Title: BV898_05111 – LIM zinc-binding domain-containing protein in Hypsibius exemplaris

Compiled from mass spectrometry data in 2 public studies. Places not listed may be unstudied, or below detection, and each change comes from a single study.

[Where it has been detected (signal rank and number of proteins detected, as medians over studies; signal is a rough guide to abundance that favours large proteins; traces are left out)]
whole body  #820 of 2000 (1 study)
whole organism  #1400 of 2700 (1 study)

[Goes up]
500 Gy gamma irradiation with 18 h recovery vs untreated [whole adult Hypsibius exemplaris tardigrades]: 2.5x (n=3)